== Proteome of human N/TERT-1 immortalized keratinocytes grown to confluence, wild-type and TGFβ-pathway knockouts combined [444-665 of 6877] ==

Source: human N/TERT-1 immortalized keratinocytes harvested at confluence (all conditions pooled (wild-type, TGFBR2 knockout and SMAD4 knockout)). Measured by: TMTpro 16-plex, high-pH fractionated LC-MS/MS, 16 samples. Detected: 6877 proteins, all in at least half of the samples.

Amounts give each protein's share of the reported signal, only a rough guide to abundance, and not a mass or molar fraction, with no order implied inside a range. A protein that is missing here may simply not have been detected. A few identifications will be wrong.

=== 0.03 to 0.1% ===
symbol,accession
ACADM,P11310
ACOT9,Q9Y305
ACTR3,P61158
AK3,Q9UIJ7
AK4,P27144
ALCAM,Q13740
ALDH1A3,P47895
ALDH4A1,P30038
ALYREF,Q86V81
ANXA1,P04083
AP2M1,Q96CW1
ARL8B,Q9NVJ2
ASCC3,Q8N3C0
ATP13A1,Q9HD20
ATP5IF1,Q9UII2
BCAM,P50895
BCLAF1,Q9NYF8
CAPZB,P47756
CCAR1,Q8IX12
CD109,Q6YHK3
CD9,P21926
CDC5L,Q99459
CDH3,P22223
CLPX,O76031
COMT,P21964
COX5A,P20674
CPT2,P23786
CSTF3,Q12996
CTSC,P53634
CYCS,P99999
DARS2,Q6PI48
DDX23,Q9BUQ8
DDX27,Q96GQ7
DHCR24,Q15392
DHCR7,Q9UBM7
DHRS7,Q9Y394
DNAJB11,Q9UBS4
DNAJC3,Q13217
DSG2,Q14126
DSG3,P32926
ECH1,Q13011
EEF1D,P29692
EIF2S3,P41091
EIF3B,P55884
EIF3L,Q9Y262
EIF4G1,Q04637
EMC1,Q8N766
EPB41L2,O43491
EPHA2,P29317
EPRS1,P07814
ERLIN2,O94905
ESYT2,A0FGR8
F11R,Q9Y624
FAF2,Q96CS3
FAM3C,Q92520
FDXR,P22570
FKBP9,O95302
FUBP1,Q96AE4
FUBP3,Q96I24
FUS,P35637
GALNT3,Q14435
GNAS,P63092
GNB2,P62879
GNL3,Q9BVP2
GOLGA2,Q08379
GRPEL1,Q9HAV7
GTPBP4,Q9BZE4
HMGA2,P52926
HNRNPF,P52597
HNRNPH3,P31942
HNRNPUL1,Q9BUJ2
HSDL2,Q6YN16
HSP90AA1,P07900
HSPG2,P98160
IDH3B,O43837
ITGB6,P18564
LAD1,O00515
LAMB1,P07942
LAMC1,P11047
LAMP1,P11279
LARS2,Q15031
LDHA,P00338
LDHB,P07195
LDLR,P01130
LGALS3,P17931
LNPEP,Q9UIQ6
LONP1,P36776
LRPAP1,P30533
LUZP1,Q86V48
MACROH2A2,Q9P0M6
MANF,P55145
ME2,P23368
MESD,Q14696
MOGS,Q13724
MRPL1,Q9BYD6
MRPL11,Q9Y3B7
MRPS22,P82650
MRPS27,Q92552
MSMO1,Q15800
MTA2,O94776
MTDH,Q86UE4
MTHFD1L,Q6UB35
MYO18A,Q92614
NCLN,Q969V3
NDUFV1,P49821
NME2,P22392
NOC2L,Q9Y3T9
NOLC1,Q14978
NOP2,P46087
NPC2,P61916
NT5E,P21589
NUCB2,P80303
NUP107,P57740
NUP133,Q8WUM0
NUP155,O75694
PARP1,P09874
PCK2,Q16822
PCYOX1,Q9UHG3
PFN1,P07737
PLOD1,Q02809
PLOD2,O00469
PLOD3,O60568
PML,P29590
PMPCA,Q10713
PMPCB,O75439
PNN,Q9H307
PPP1CA,P62136
PRDX5,P30044
PRMT1,Q99873
PRPF40A,O75400
PRPF6,O94906
PSMC1,P62191
PSMC5,P62195
PSMD1,Q99460
PSMD11,O00231
PSMD13,Q9UNM6
PSMD3,O43242
PUF60,Q9UHX1
PUM3,Q15397
RAB10,P61026
RAB12,Q6IQ22
RAB18,Q9NP72
RAB1A,P62820
RAB6A,P20340
RALA,P11233
RBBP7,Q16576
RBM25,P49756
RBM28,Q9NW13
RCN1,Q15293
RETSAT,Q6NUM9
RPF2,Q9H7B2
RPL11,P62913
RPL13A,P40429
RPL14,P50914
RPL18,Q07020
RPL23,P62829
RPL23A,P62750
RPL27,P61353
RPL28,P46779
RPL31,P62899
RPL34,P49207
RPL35A,P18077
RPL8,P62917
RPS12,P25398
RPS13,P62277
RPS6,P62753
RPS7,P62081
RPS8,P62241
RPSA,P08865
RTCB,Q9Y3I0
RTN4,Q9NQC3
RUVBL2,Q9Y230
SAMM50,Q9Y512
SAP18,O00422
SCARB2,Q14108
SCD,O00767
SCFD1,Q8WVM8
SCRIB,Q14160
SEC63,Q9UGP8
SERPINB5,P36952
SF3A3,Q12874
SLC25A11,Q02978
SMARCA4,P51532
SMARCC2,Q8TAQ2
SNRPA,P09012
SNRPD2,P62316
SNRPE,P62304
SON,P18583
SRSF3,P84103
SSBP1,Q04837
STOML2,Q9UJZ1
SUCLG1,P53597
TAF15,Q92804
TBL3,Q12788
TBRG4,Q969Z0
TCERG1,O14776
TENM2,Q9NT68
TFRC,P02786
TGFBI,Q15582
THOC2,Q8NI27
TIMM44,O43615
TJP2,Q9UDY2
TMED2,Q15363
TMOD3,Q9NYL9
TMTC3,Q6ZXV5
TOR1AIP1,Q5JTV8
TP53BP1,Q12888
TPP2,P29144
TRIP11,Q15643
TRMT10C,Q7L0Y3
U2AF2,P26368
U2SURP,O15042
UBTF,P17480
UQCRC1,P31930
USP7,Q93009
VCL,P18206
WDR3,Q9UNX4
WDR36,Q8NI36
XRN2,Q9H0D6
YWHAE,P62258
YWHAZ,P63104
ZMPSTE24,O75844